## MVD, Diphosphomevalonate decarboxylase, Macaca mulatta

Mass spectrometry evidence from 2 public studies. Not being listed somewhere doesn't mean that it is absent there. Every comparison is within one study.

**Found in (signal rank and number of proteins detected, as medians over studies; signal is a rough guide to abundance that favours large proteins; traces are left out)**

  skin of back | #660 of 5300 (1 study)
  adrenal gland | #1300 of 7100 (1 study)
  seminal plasma | #930 of 1600 (1 study)
  superior temporal gyrus | #1900 of 6000 (1 study)
  liver | #1800 of 4900 (1 study)
  supramarginal gyrus | #2400 of 6200 (1 study)
  thyroid gland | #2300 of 5000 (1 study)
  stomach | #2800 of 6600 (1 study)
  hippocampus | #2800 of 5800 (1 study)
  pituitary gland | #3200 of 7200 (1 study)
  frontal pole | #3000 of 6000 (1 study)
  facial skin | #2300 of 3400 (1 study)
  pancreas | #3000 of 5300 (1 study)
  ileocecum | #3000 of 5300 (1 study)
  duodenum | #3200 of 5900 (1 study)
  lung | #3300 of 6200 (1 study)
  hypothalamus | #3500 of 6100 (1 study)
  spleen | #3900 of 6400 (1 study)
  kidney | #3900 of 5900 (1 study)
  cecum | #4100 of 6500 (1 study)